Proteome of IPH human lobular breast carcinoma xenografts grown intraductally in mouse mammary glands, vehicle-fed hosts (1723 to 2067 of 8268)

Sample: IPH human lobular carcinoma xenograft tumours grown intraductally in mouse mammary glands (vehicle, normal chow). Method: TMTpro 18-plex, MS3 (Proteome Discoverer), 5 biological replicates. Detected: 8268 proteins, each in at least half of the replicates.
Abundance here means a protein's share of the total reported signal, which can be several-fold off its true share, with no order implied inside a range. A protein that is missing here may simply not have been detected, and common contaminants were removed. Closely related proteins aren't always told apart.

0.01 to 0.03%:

| symbol | protein id | protein name | organism |
| --- | --- | --- | --- |
| AARS2 | Q5JTZ9 | Alanine--tRNA ligase, mitochondrial | Homo sapiens |
| ABCB7 | O75027 | Iron-sulfur clusters transporter ABCB7, mitochondrial | Homo sapiens |
| Abcd2 | Q61285 | ATP-binding cassette sub-family D member 2 | Mus musculus |
| Abcf1 | Q6P542 | ATP-binding cassette sub-family F member 1 | Mus musculus |
| Abcf3 | Q8K268 | ATP-binding cassette sub-family F member 3 | Mus musculus |
| ABR | Q12979 | Active breakpoint cluster region-related protein | Homo sapiens |
| Acad9 | Q8JZN5 | Complex I assembly factor ACAD9, mitochondrial | Mus musculus |
| Acads | Q07417 | Short-chain specific acyl-CoA dehydrogenase, mitochondrial | Mus musculus |
| ACOT7 | O00154 | Cytosolic acyl coenzyme A thioester hydrolase | Homo sapiens |
| ACSL1 | P33121 | Long-chain-fatty-acid--CoA ligase 1 | Homo sapiens |
| ACSS1 | Q9NUB1 | Acetyl-coenzyme A synthetase 2-like, mitochondrial | Homo sapiens |
| Actn1 | Q7TPR4 | Alpha-actinin-1 | Mus musculus |
| ADNP | Q9H2P0 | Activity-dependent neuroprotector homeobox protein | Homo sapiens |
| ADPGK | Q9BRR6 | ADP-dependent glucokinase | Homo sapiens |
| Adsl | P54822 | Adenylosuccinate lyase | Mus musculus |
| ADSS2 | P30520 | Adenylosuccinate synthetase isozyme 2 | Homo sapiens |
| Agpat2 | Q8K3K7 | 1-acyl-sn-glycerol-3-phosphate acyltransferase beta | Mus musculus |
| AK4 | P27144 | Adenylate kinase 4, mitochondrial | Homo sapiens |
| ALDH7A1 | P49419 | Alpha-aminoadipic semialdehyde dehydrogenase | Homo sapiens |
| AP1B1 | Q10567 | AP-1 complex subunit beta-1 | Homo sapiens |
| Ap1b1 | O35643 | AP-1 complex subunit beta-1 | Mus musculus |
| Apoh | Q01339 | Beta-2-glycoprotein 1 | Mus musculus |
| APPL1 | Q9UKG1 | DCC-interacting protein 13-alpha | Homo sapiens |
| ARFGEF2 | Q9Y6D5 | Brefeldin A-inhibited guanine nucleotide-exchange protein 2 | Homo sapiens |
| ARHGAP1 | Q07960 | Rho GTPase-activating protein 1 | Homo sapiens |
| Arhgdia | Q99PT1 | Rho GDP-dissociation inhibitor 1 | Mus musculus |
| ARPC3 | O15145 | Actin-related protein 2/3 complex subunit 3 | Homo sapiens |
| ARPC4 | P59998 | Actin-related protein 2/3 complex subunit 4 | Homo sapiens |
| ASCC1 | Q8N9N2 | Activating signal cointegrator 1 complex subunit 1 | Homo sapiens |
| ASCC3 | Q8N3C0 | Activating signal cointegrator 1 complex subunit 3 | Homo sapiens |
| ASL | P04424 | Argininosuccinate lyase | Homo sapiens |
| ATP2B4 | P23634 | Plasma membrane calcium-transporting ATPase 4 | Homo sapiens |
| ATP6V1E1 | P36543 | V-type proton ATPase subunit E 1 | Homo sapiens |
| Atp6v1f | Q9D1K2 | V-type proton ATPase subunit F | Mus musculus |
| Banf1 | O54962 | Barrier-to-autointegration factor | Mus musculus |
| BAZ1B | Q9UIG0 | Tyrosine-protein kinase BAZ1B | Homo sapiens |
| BCAS2 | O75934 | Pre-mRNA-splicing factor SPF27 | Homo sapiens |
| BCCIP | Q9P287 | BRCA2 and CDKN1A-interacting protein | Homo sapiens |
| BOD1L1 | Q8NFC6 | Biorientation of chromosomes in cell division protein 1-like 1 | Homo sapiens |
| Bola1 | Q9D8S9 | BolA-like protein 1 | Mus musculus |
| BROX | Q5VW32 | BRO1 domain-containing protein BROX | Homo sapiens |
| CACYBP | Q9HB71 | Calcyclin-binding protein | Homo sapiens |
| Capza2 | P47754 | F-actin-capping protein subunit alpha-2 | Mus musculus |
| CASP10 | Q92851 | Caspase-10 | Homo sapiens |
| CBX1 | P83916 | Chromobox protein homolog 1 | Homo sapiens |
| Cct6a | P80317 | T-complex protein 1 subunit zeta | Mus musculus |
| CCT7 | Q99832 | T-complex protein 1 subunit eta | Homo sapiens |
| CDC40 | O60508 | Pre-mRNA-processing factor 17 | Homo sapiens |
| CDK1 | P06493 | Cyclin-dependent kinase 1 | Homo sapiens |
| CDS2 | O95674 | Phosphatidate cytidylyltransferase 2 | Homo sapiens |
| Ces1f | Q91WU0 | Carboxylesterase 1F | Mus musculus |
| CES3 | Q6UWW8 | Carboxylesterase 3 | Homo sapiens |
| CFL1 | P23528 | Cofilin-1 | Homo sapiens |
| Cfl1 | P18760 | Cofilin-1 | Mus musculus |
| CGREF1 | Q99674 | Cell growth regulator with EF hand domain protein 1 | Homo sapiens |
| CHD4 | Q14839 | Chromodomain-helicase-DNA-binding protein 4 | Homo sapiens |
| CHLSN | Q9BRJ6 | Protein cholesin | Homo sapiens |
| CIRBP | Q14011 | Cold-inducible RNA-binding protein | Homo sapiens |
| CKB | P12277 | Creatine kinase B-type | Homo sapiens |
| CLCC1 | Q96S66 | Chloride channel CLIC-like protein 1 | Homo sapiens |
| Clip1 | Q922J3 | CAP-Gly domain-containing linker protein 1 | Mus musculus |
| CNPY4 | Q8N129 | Protein canopy homolog 4 | Homo sapiens |
| Cops3 | O88543 | COP9 signalosome complex subunit 3 | Mus musculus |
| Cops7a | Q9CZ04 | COP9 signalosome complex subunit 7a | Mus musculus |
| COQ8B | Q96D53 | Atypical kinase COQ8B, mitochondrial | Homo sapiens |
| COX6B1 | P14854 | Cytochrome c oxidase subunit 6B1 | Homo sapiens |
| CPSF1 | Q10570 | Cleavage and polyadenylation specificity factor subunit 1 | Homo sapiens |
| CREB1 | P16220 | Cyclic AMP-responsive element-binding protein 1 | Homo sapiens |
| Cspg4 | Q8VHY0 | Chondroitin sulfate proteoglycan 4 | Mus musculus |
| CYB5R1 | Q9UHQ9 | NADH-cytochrome b5 reductase 1 | Homo sapiens |
| Dab2 | P98078 | Disabled homolog 2 | Mus musculus |
| DAD1 | P61803 | Dolichyl-diphosphooligosaccharide--protein glycosyltransferase subunit DAD1 | Homo sapiens |
| DAP3 | P51398 | Small ribosomal subunit protein mS29 | Homo sapiens |
| Dbi | P31786 | Acyl-CoA-binding protein | Mus musculus |
| DDX18 | Q9NVP1 | ATP-dependent RNA helicase DDX18 | Homo sapiens |
| DDX27 | Q96GQ7 | Probable ATP-dependent RNA helicase DDX27 | Homo sapiens |
| DHCR24 | Q15392 | Delta(24)-sterol reductase | Homo sapiens |
| DHCR7 | Q9UBM7 | 7-dehydrocholesterol reductase | Homo sapiens |
| DHRS1 | Q96LJ7 | Dehydrogenase/reductase SDR family member 1 | Homo sapiens |
| DNAJB12 | Q9NXW2 | DnaJ homolog subfamily B member 12 | Homo sapiens |
| DNAJC21 | Q5F1R6 | DnaJ homolog subfamily C member 21 | Homo sapiens |
| DNM1L | O00429 | Dynamin-1-like protein | Homo sapiens |
| DUT | P33316 | Deoxyuridine 5'-triphosphate nucleotidohydrolase, mitochondrial | Homo sapiens |
| ECE1 | P42892 | Endothelin-converting enzyme 1 | Homo sapiens |
| Echs1 | Q8BH95 | Enoyl-CoA hydratase, mitochondrial | Mus musculus |
| Eef1b | O70251 | Elongation factor 1-beta | Mus musculus |
| Eef1d | P57776 | Elongation factor 1-delta | Mus musculus |
| Efhd2 | Q9D8Y0 | EF-hand domain-containing protein D2 | Mus musculus |
| EIF2D | P41214 | Eukaryotic translation initiation factor 2D | Homo sapiens |
| EIF3H | O15372 | Eukaryotic translation initiation factor 3 subunit H | Homo sapiens |
| EIF5 | P55010 | Eukaryotic translation initiation factor 5 | Homo sapiens |
| Eif5b | Q05D44 | Eukaryotic translation initiation factor 5B | Mus musculus |
| ELOC | Q15369 | Elongin-C | Homo sapiens |
| Ephx1 | Q9D379 | Epoxide hydrolase 1 | Mus musculus |
| Eprs1 | Q8CGC7 | Bifunctional glutamate/proline--tRNA ligase | Mus musculus |
| Eps15 | P42567 | Epidermal growth factor receptor substrate 15 | Mus musculus |
| Eps15l1 | Q60902 | Epidermal growth factor receptor substrate 15-like 1 | Mus musculus |
| ESRP1 | Q6NXG1 | Epithelial splicing regulatory protein 1 | Homo sapiens |
| ETFDH | Q16134 | Electron transfer flavoprotein-ubiquinone oxidoreductase, mitochondrial | Homo sapiens |
| Etfdh | Q921G7 | Electron transfer flavoprotein-ubiquinone oxidoreductase, mitochondrial | Mus musculus |
| FARSA | Q9Y285 | Phenylalanine--tRNA ligase alpha subunit | Homo sapiens |
| Fetub | Q9QXC1 | Fetuin-B | Mus musculus |
| Fh | P97807 | Fumarate hydratase, mitochondrial | Mus musculus |
| FKBP9 | O95302 | Peptidyl-prolyl cis-trans isomerase FKBP9 | Homo sapiens |
| Flnc | Q8VHX6 | Filamin-C | Mus musculus |
| FUNDC2 | Q9BWH2 | FUN14 domain-containing protein 2 | Homo sapiens |
| G3BP1 | Q13283 | Ras GTPase-activating protein-binding protein 1 | Homo sapiens |
| G6PD | P11413 | Glucose-6-phosphate 1-dehydrogenase | Homo sapiens |
| GALK1 | P51570 | Galactokinase | Homo sapiens |
| GALNT2 | Q10471 | Polypeptide N-acetylgalactosaminyltransferase 2 | Homo sapiens |
| GALNT3 | Q14435 | Polypeptide N-acetylgalactosaminyltransferase 3 | Homo sapiens |
| Gatd3 | Q9D172 | Glutamine amidotransferase-like class 1 domain-containing protein 3, mitochondrial | Mus musculus |
| Gdi2 | Q61598 | Rab GDP dissociation inhibitor beta | Mus musculus |
| GET4 | Q7L5D6 | Golgi to ER traffic protein 4 homolog | Homo sapiens |
| GFER | P55789 | FAD-linked sulfhydryl oxidase ALR | Homo sapiens |
| Glul | P15105 | Glutamine synthetase | Mus musculus |
| GNPNAT1 | Q96EK6 | Glucosamine 6-phosphate N-acetyltransferase | Homo sapiens |
| GOLM2 | Q6P4E1 | Protein GOLM2 | Homo sapiens |
| Gosr1 | O88630 | Golgi SNAP receptor complex member 1 | Mus musculus |
| GRHL2 | Q6ISB3 | Grainyhead-like protein 2 homolog | Homo sapiens |
| GSK3A | P49840 | Glycogen synthase kinase-3 alpha | Homo sapiens |
| Gstm1 | P10649 | Glutathione S-transferase Mu 1 | Mus musculus |
| Gstt1 | Q64471 | Glutathione S-transferase theta-1 | Mus musculus |
| GTF3C3 | Q9Y5Q9 | General transcription factor 3C polypeptide 3 | Homo sapiens |
| GUK1 | Q16774 | Guanylate kinase | Homo sapiens |
| HARS1 | P12081 | Histidine--tRNA ligase, cytoplasmic | Homo sapiens |
| HARS2 | P49590 | Histidine--tRNA ligase, mitochondrial | Homo sapiens |
| HDHD3 | Q9BSH5 | Haloacid dehalogenase-like hydrolase domain-containing protein 3 | Homo sapiens |
| Hdlbp | Q8VDJ3 | Vigilin | Mus musculus |
| HGS | O14964 | Hepatocyte growth factor-regulated tyrosine kinase substrate | Homo sapiens |
| HINT3 | Q9NQE9 | Adenosine 5'-monophosphoramidase HINT3 | Homo sapiens |
| HMGCR | P04035 | 3-hydroxy-3-methylglutaryl-coenzyme A reductase | Homo sapiens |
| HMGCS2 | P54868 | Hydroxymethylglutaryl-CoA synthase, mitochondrial | Homo sapiens |
| Hmgn1 | P18608 | Non-histone chromosomal protein HMG-14 | Mus musculus |
| HMGN4 | O00479 | High mobility group nucleosome-binding domain-containing protein 4 | Homo sapiens |
| HNRNPAB | Q99729 | Heterogeneous nuclear ribonucleoprotein A/B | Homo sapiens |
| HOOK1 | Q9UJC3 | Protein Hook homolog 1 | Homo sapiens |
| Hook3 | Q8BUK6 | Protein Hook homolog 3 | Mus musculus |
| Hsd11b1 | P50172 | 11-beta-hydroxysteroid dehydrogenase 1 | Mus musculus |
| HSD17B8 | Q92506 | (3R)-3-hydroxyacyl-CoA dehydrogenase | Homo sapiens |
| HSF1 | Q00613 | Heat shock factor protein 1 | Homo sapiens |
| HSP90AA1 | P07900 | Heat shock protein HSP 90-alpha | Homo sapiens |
| Hsp90b1 | P08113 | Endoplasmin | Mus musculus |
| HSPA8 | P11142 | Heat shock cognate 71 kDa protein | Homo sapiens |
| ICAM1 | P05362 | Intercellular adhesion molecule 1 | Homo sapiens |
| IDE | P14735 | Insulin-degrading enzyme | Homo sapiens |
| Idh1 | O88844 | Isocitrate dehydrogenase [NADP] cytoplasmic | Mus musculus |
| Ifit3 | Q64345 | Interferon-induced protein with tetratricopeptide repeats 3 | Mus musculus |
| IK | Q13123 | Protein Red | Homo sapiens |
| ILK | Q13418 | Scaffold protein ILK | Homo sapiens |
| Itsn1 | Q9Z0R4 | Intersectin-1 | Mus musculus |
| Ivd | Q9JHI5 | Isovaleryl-CoA dehydrogenase, mitochondrial | Mus musculus |
| JPT1 | Q9UK76 | Jupiter microtubule associated homolog 1 | Homo sapiens |
| Klkb1 | P26262 | Plasma kallikrein | Mus musculus |
| KNOP1 | Q1ED39 | Lysine-rich nucleolar protein 1 | Homo sapiens |
| Krt8 | P11679 | Keratin, type II cytoskeletal 8 | Mus musculus |
| LAD1 | O00515 | Ladinin-1 | Homo sapiens |
| LAMTOR1 | Q6IAA8 | Ragulator complex protein LAMTOR1 | Homo sapiens |
| LARP4B | Q92615 | La-related protein 4B | Homo sapiens |
| Lgals3bp | Q07797 | Galectin-3-binding protein | Mus musculus |
| LGALSL | Q3ZCW2 | Galectin-related protein | Homo sapiens |
| LPGAT1 | Q92604 | Acyl-CoA:lysophosphatidylglycerol acyltransferase 1 | Homo sapiens |
| LRP2 | P98164 | Low-density lipoprotein receptor-related protein 2 | Homo sapiens |
| Lrpap1 | P55302 | Alpha-2-macroglobulin receptor-associated protein | Mus musculus |
| LRRC59 | Q96AG4 | Leucine-rich repeat-containing protein 59 | Homo sapiens |
| LRRC8E | Q6NSJ5 | Volume-regulated anion channel subunit LRRC8E | Homo sapiens |
| LRSAM1 | Q6UWE0 | E3 ubiquitin-protein ligase LRSAM1 | Homo sapiens |
| LSM1 | O15116 | U6 snRNA-associated Sm-like protein LSm1 | Homo sapiens |
| LSM14A | Q8ND56 | Protein LSM14 homolog A | Homo sapiens |
| LSM8 | O95777 | U6 snRNA-associated Sm-like protein LSm8 | Homo sapiens |
| Maob | Q8BW75 | Amine oxidase [flavin-containing] B | Mus musculus |
| Mapk14 | P47811 | Mitogen-activated protein kinase 14 | Mus musculus |
| MCM3 | P25205 | DNA replication licensing factor MCM3 | Homo sapiens |
| MCM6 | Q14566 | DNA replication licensing factor MCM6 | Homo sapiens |
| MESD | Q14696 | LRP chaperone MESD | Homo sapiens |
| METTL26 | Q96S19 | Methyltransferase-like 26 | Homo sapiens |
| Mmrn2 | A6H6E2 | Multimerin-2 | Mus musculus |
| Mpp1 | P70290 | 55 kDa erythrocyte membrane protein | Mus musculus |
| MRE11 | P49959 | Double-strand break repair protein MRE11 | Homo sapiens |
| MRPL47 | Q9HD33 | Large ribosomal subunit protein uL29m | Homo sapiens |
| MRPL58 | Q14197 | Large ribosomal subunit protein mL62 | Homo sapiens |
| MRPS11 | P82912 | Small ribosomal subunit protein uS11m | Homo sapiens |
| MRPS22 | P82650 | Small ribosomal subunit protein mS22 | Homo sapiens |
| MTPAP | Q9NVV4 | Poly(A) RNA polymerase, mitochondrial | Homo sapiens |
| Mtpn | P62774 | Myotrophin | Mus musculus |
| MYBBP1A | Q9BQG0 | Myb-binding protein 1A | Homo sapiens |
| MYO1D | O94832 | Unconventional myosin-Id | Homo sapiens |
| MZB1 | Q8WU39 | Marginal zone B- and B1-cell-specific protein | Homo sapiens |
| NAA50 | Q9GZZ1 | N-alpha-acetyltransferase 50 | Homo sapiens |
| NAPA | P54920 | Alpha-soluble NSF attachment protein | Homo sapiens |
| NBAS | A2RRP1 | NBAS subunit of NRZ tethering complex | Homo sapiens |
| NDUFA7 | O95182 | NADH dehydrogenase [ubiquinone] 1 alpha subcomplex subunit 7 | Homo sapiens |
| NDUFAF2 | Q8N183 | NADH dehydrogenase [ubiquinone] 1 alpha subcomplex assembly factor 2 | Homo sapiens |
| NDUFS7 | O75251 | NADH dehydrogenase [ubiquinone] iron-sulfur protein 7, mitochondrial | Homo sapiens |
| NFKB1 | P19838 | Nuclear factor NF-kappa-B p105 subunit | Homo sapiens |
| NHSL3 | Q9P206 | NHS-like protein 3 | Homo sapiens |
| NLN | Q9BYT8 | Neurolysin, mitochondrial | Homo sapiens |
| Nme1 | P15532 | Nucleoside diphosphate kinase A | Mus musculus |
| NME2P1 | O60361 | Putative nucleoside diphosphate kinase | Homo sapiens |
| Nomo1 | Q6GQT9 | BOS complex subunit NOMO1 | Mus musculus |
| NOP56 | O00567 | Nucleolar protein 56 | Homo sapiens |
| NSD3 | Q9BZ95 | Histone-lysine N-methyltransferase NSD3 | Homo sapiens |
| NSRP1 | Q9H0G5 | Nuclear speckle splicing regulatory protein 1 | Homo sapiens |
| Nucb1 | Q02819 | Nucleobindin-1 | Mus musculus |
| NUP133 | Q8WUM0 | Nuclear pore complex protein Nup133 | Homo sapiens |
| NUP155 | O75694 | Nuclear pore complex protein Nup155 | Homo sapiens |
| NUP88 | Q99567 | Nuclear pore complex protein Nup88 | Homo sapiens |
| OAT | P04181 | Ornithine aminotransferase, mitochondrial | Homo sapiens |
| OCIAD2 | Q56VL3 | OCIA domain-containing protein 2 | Homo sapiens |
| Ogfr | Q99PG2 | Opioid growth factor receptor | Mus musculus |
| OSBP | P22059 | Oxysterol-binding protein 1 | Homo sapiens |
| OSBPL1A | Q9BXW6 | Oxysterol-binding protein-related protein 1 | Homo sapiens |
| OSBPL8 | Q9BZF1 | Oxysterol-binding protein-related protein 8 | Homo sapiens |
| Oxct1 | Q9D0K2 | Succinyl-CoA:3-ketoacid coenzyme A transferase 1, mitochondrial | Mus musculus |
| PACSIN1 | Q9BY11 | Protein kinase C and casein kinase substrate in neurons protein 1 | Homo sapiens |
| PADI3 | Q9ULW8 | Protein-arginine deiminase type-3 | Homo sapiens |
| PAICS | P22234 | Bifunctional phosphoribosylaminoimidazole carboxylase/phosphoribosylaminoimidazole succinocarboxamide synthetase | Homo sapiens |
| Park7 | Q99LX0 | Parkinson disease protein 7 homolog | Mus musculus |
| Pawr | Q925B0 | PRKC apoptosis WT1 regulator protein | Mus musculus |
| PCF11 | O94913 | Pre-mRNA cleavage complex 2 protein Pcf11 | Homo sapiens |
| Pdcd6ip | Q9WU78 | Programmed cell death 6-interacting protein | Mus musculus |
| Pdlim1 | O70400 | PDZ and LIM domain protein 1 | Mus musculus |
| Pdlim5 | Q8CI51 | PDZ and LIM domain protein 5 | Mus musculus |
| Pdxdc1 | Q99K01 | Pyridoxal-dependent decarboxylase domain-containing protein 1 | Mus musculus |
| Pebp1 | P70296 | Phosphatidylethanolamine-binding protein 1 | Mus musculus |
| PEX11B | O96011 | Peroxisomal membrane protein 11B | Homo sapiens |
| PEX14 | O75381 | Peroxisomal membrane protein PEX14 | Homo sapiens |
| Pfdn2 | O70591 | Prefoldin subunit 2 | Mus musculus |
| PGM2 | Q96G03 | Phosphopentomutase | Homo sapiens |
| PIGU | Q9H490 | GPI-anchor transamidase component PIGU | Homo sapiens |
| PM20D2 | Q8IYS1 | Xaa-Arg dipeptidase | Homo sapiens |
| Pnp | P23492 | Purine nucleoside phosphorylase | Mus musculus |
| PNPLA8 | Q9NP80 | Calcium-independent phospholipase A2-gamma | Homo sapiens |
| Ppib | P24369 | Peptidyl-prolyl cis-trans isomerase B | Mus musculus |
| PPIH | O43447 | Peptidyl-prolyl cis-trans isomerase H | Homo sapiens |
| Ppil1 | Q9D0W5 | Peptidyl-prolyl cis-trans isomerase-like 1 | Mus musculus |
| PPP6C | O00743 | Serine/threonine-protein phosphatase 6 catalytic subunit | Homo sapiens |
| Preb | Q9WUQ2 | Guanine nucleotide-exchange factor SEC12 | Mus musculus |
| Prep | Q9QUR6 | Prolyl endopeptidase | Mus musculus |
| PRKAA1 | Q13131 | 5'-AMP-activated protein kinase catalytic subunit alpha-1 | Homo sapiens |
| PRPF4 | O43172 | U4/U6 small nuclear ribonucleoprotein Prp4 | Homo sapiens |
| PRUNE1 | Q86TP1 | Exopolyphosphatase PRUNE1 | Homo sapiens |
| PSAT1 | Q9Y617 | Phosphoserine aminotransferase | Homo sapiens |
| Psme1 | P97371 | Proteasome activator complex subunit 1 | Mus musculus |
| PSME4 | Q14997 | Proteasome activator complex subunit 4 | Homo sapiens |
| PTBP1 | P26599 | Polypyrimidine tract-binding protein 1 | Homo sapiens |
| PTPN12 | Q05209 | Tyrosine-protein phosphatase non-receptor type 12 | Homo sapiens |
| PTPN23 | Q9H3S7 | Tyrosine-protein phosphatase non-receptor type 23 | Homo sapiens |
| Ptpra | P18052 | Receptor-type tyrosine-protein phosphatase alpha | Mus musculus |
| PURB | Q96QR8 | Transcriptional regulator protein Pur-beta | Homo sapiens |
| Q91V76 | Q91V76 | Ester hydrolase C11orf54 homolog | Mus musculus |
| RAB5IF | Q9BUV8 | GEL complex subunit OPTI | Homo sapiens |
| RABL6 | Q3YEC7 | Rab-like protein 6 | Homo sapiens |
| RAD23B | P54727 | UV excision repair protein RAD23 homolog B | Homo sapiens |
| RBBP5 | Q15291 | Retinoblastoma-binding protein 5 | Homo sapiens |
| RBM28 | Q9NW13 | RNA-binding protein 28 | Homo sapiens |
| RBM4 | Q9BWF3 | RNA-binding protein 4 | Homo sapiens |
| RBMX | P38159 | RNA-binding motif protein, X chromosome | Homo sapiens |
| RCC2 | Q9P258 | Protein RCC2 | Homo sapiens |
| Rcn3 | Q8BH97 | Reticulocalbin-3 | Mus musculus |
| RCOR1 | Q9UKL0 | REST corepressor 1 | Homo sapiens |
| RFC4 | P35249 | Replication factor C subunit 4 | Homo sapiens |
| RHOG | P84095 | Rho-related GTP-binding protein RhoG | Homo sapiens |
| Rigi | Q6Q899 | Antiviral innate immune response receptor RIG-I | Mus musculus |
| RNF40 | O75150 | E3 ubiquitin-protein ligase BRE1B | Homo sapiens |
| RNMT | O43148 | mRNA cap guanine-N(7) methyltransferase | Homo sapiens |
| RPAP3 | Q9H6T3 | RNA polymerase II-associated protein 3 | Homo sapiens |
| Rpl35a | O55142 | Large ribosomal subunit protein eL33 | Mus musculus |
| RPL38 | P63173 | Large ribosomal subunit protein eL38 | Homo sapiens |
| Rpl4 | Q9D8E6 | Large ribosomal subunit protein uL4 | Mus musculus |
| RPS15 | P62841 | Small ribosomal subunit protein uS19 | Homo sapiens |
| RPS26 | P62854 | Small ribosomal subunit protein eS26 | Homo sapiens |
| RRM2 | P31350 | Ribonucleoside-diphosphate reductase subunit M2 | Homo sapiens |
| RRS1 | Q15050 | Ribosome biogenesis regulatory protein homolog | Homo sapiens |
| RSF1 | Q96T23 | Remodeling and spacing factor 1 | Homo sapiens |
| RTF1 | Q92541 | RNA polymerase-associated protein RTF1 homolog | Homo sapiens |
| RTF2 | Q9BY42 | Replication termination factor 2 | Homo sapiens |
| SARNP | P82979 | SAP domain-containing ribonucleoprotein | Homo sapiens |
| SARS2 | Q9NP81 | Serine--tRNA ligase, mitochondrial | Homo sapiens |
| Scp2 | P32020 | Sterol carrier protein 2 | Mus musculus |
| SEC23IP | Q9Y6Y8 | SEC23-interacting protein | Homo sapiens |
| Serpina1a | P07758 | Alpha-1-antitrypsin 1-1 | Mus musculus |
| Serpinc1 | P32261 | Antithrombin-III | Mus musculus |
| Setd7 | Q8VHL1 | Histone-lysine N-methyltransferase SETD7 | Mus musculus |
| SLC25A3 | Q00325 | Solute carrier family 25 member 3 | Homo sapiens |
| Slc25a4 | P48962 | ADP/ATP translocase 1 | Mus musculus |
| SLC30A5 | Q8TAD4 | Proton-coupled zinc antiporter SLC30A5 | Homo sapiens |
| SLC39A11 | Q8N1S5 | Zinc transporter ZIP11 | Homo sapiens |
| SLTM | Q9NWH9 | SAFB-like transcription modulator | Homo sapiens |
| SMAP | O00193 | Small acidic protein | Homo sapiens |
| SMC4 | Q9NTJ3 | Structural maintenance of chromosomes protein 4 | Homo sapiens |
| SMU1 | Q2TAY7 | WD40 repeat-containing protein SMU1 | Homo sapiens |
| SNX27 | Q96L92 | Sorting nexin-27 | Homo sapiens |
| SNX8 | Q9Y5X2 | Sorting nexin-8 | Homo sapiens |
| SRPRB | Q9Y5M8 | Signal recognition particle receptor subunit beta | Homo sapiens |
| SRSF2 | Q01130 | Serine/arginine-rich splicing factor 2 | Homo sapiens |
| STAG2 | Q8N3U4 | Cohesin subunit SA-2 | Homo sapiens |
| Sucla2 | Q9Z2I9 | Succinate--CoA ligase [ADP-forming] subunit beta, mitochondrial | Mus musculus |
| SUPV3L1 | Q8IYB8 | ATP-dependent RNA helicase SUPV3L1, mitochondrial | Homo sapiens |
| Susd2 | Q9DBX3 | Sushi domain-containing protein 2 | Mus musculus |
| Syap1 | Q9D5V6 | Synapse-associated protein 1 | Mus musculus |
| TACSTD2 | P09758 | Tumor-associated calcium signal transducer 2 | Homo sapiens |
| TAGLN2 | P37802 | Transgelin-2 | Homo sapiens |
| Tagln2 | Q9WVA4 | Transgelin-2 | Mus musculus |
| TARS1 | P26639 | Threonine--tRNA ligase 1, cytoplasmic | Homo sapiens |
| TARS2 | Q9BW92 | Threonine--tRNA ligase, mitochondrial | Homo sapiens |
| TBCA | O75347 | Tubulin-specific chaperone A | Homo sapiens |
| TCEAL3 | Q969E4 | Transcription elongation factor A protein-like 3 | Homo sapiens |
| THNSL1 | Q8IYQ7 | Threonine synthase-like 1 | Homo sapiens |
| THNSL2 | Q86YJ6 | Threonine synthase-like 2 | Homo sapiens |
| THUMPD1 | Q9NXG2 | THUMP domain-containing protein 1 | Homo sapiens |
| TIMM10 | P62072 | Mitochondrial import inner membrane translocase subunit Tim10 | Homo sapiens |
| TK1 | P04183 | Thymidine kinase, cytosolic | Homo sapiens |
| TMEM65 | Q6PI78 | Transmembrane protein 65 | Homo sapiens |
| TMX2 | Q9Y320 | Thioredoxin-related transmembrane protein 2 | Homo sapiens |
| Tor1aip1 | Q921T2 | Torsin-1A-interacting protein 1 | Mus musculus |
| TPD52L1 | Q16890 | Tumor protein D53 | Homo sapiens |
| TPM3 | P06753 | Tropomyosin alpha-3 chain | Homo sapiens |
| TRA2B | P62995 | Transformer-2 protein homolog beta | Homo sapiens |
| TRAPPC8 | Q9Y2L5 | Trafficking protein particle complex subunit 8 | Homo sapiens |
| TRMT10C | Q7L0Y3 | tRNA methyltransferase 10 homolog C | Homo sapiens |
| TRNT1 | Q96Q11 | CCA tRNA nucleotidyltransferase 1, mitochondrial | Homo sapiens |
| TXLNA | P40222 | Alpha-taxilin | Homo sapiens |
| UBE2D3 | P61077 | Ubiquitin-conjugating enzyme E2 D3 | Homo sapiens |
| UBE2O | Q9C0C9 | (E3-independent) E2 ubiquitin-conjugating enzyme | Homo sapiens |
| UBFD1 | O14562 | Ubiquitin domain-containing protein UBFD1 | Homo sapiens |
| UBQLN1 | Q9UMX0 | Ubiquilin-1 | Homo sapiens |
| UBQLN2 | Q9UHD9 | Ubiquilin-2 | Homo sapiens |
| UBR2 | Q8IWV8 | E3 ubiquitin-protein ligase UBR2 | Homo sapiens |
| UNC45A | Q9H3U1 | Protein unc-45 homolog A | Homo sapiens |
| USP10 | Q14694 | Ubiquitin carboxyl-terminal hydrolase 10 | Homo sapiens |
| UTP14A | Q9BVJ6 | U3 small nucleolar RNA-associated protein 14 homolog A | Homo sapiens |
| Vars1 | Q9Z1Q9 | Valine--tRNA ligase | Mus musculus |
| VAV2 | P52735 | Guanine nucleotide exchange factor VAV2 | Homo sapiens |
| VCL | P18206 | Vinculin | Homo sapiens |
| VPS13D | Q5THJ4 | Intermembrane lipid transfer protein VPS13D | Homo sapiens |
| Vps33a | Q9D2N9 | Vacuolar protein sorting-associated protein 33A | Mus musculus |
| WAC | Q9BTA9 | WW domain-containing adapter protein with coiled-coil | Homo sapiens |
| WARS1 | P23381 | Tryptophan--tRNA ligase, cytoplasmic | Homo sapiens |
| Wdfy1 | E9Q4P1 | WD repeat and FYVE domain-containing protein 1 | Mus musculus |
| WDR12 | Q9GZL7 | Ribosome biogenesis protein WDR12 | Homo sapiens |
| XPO7 | Q9UIA9 | Exportin-7 | Homo sapiens |
| XXYLT1 | Q8NBI6 | Xyloside xylosyltransferase 1 | Homo sapiens |
| YIPF3 | Q9GZM5 | Protein YIPF3 | Homo sapiens |
| Ywhab | Q9CQV8 | 14-3-3 protein beta/alpha | Mus musculus |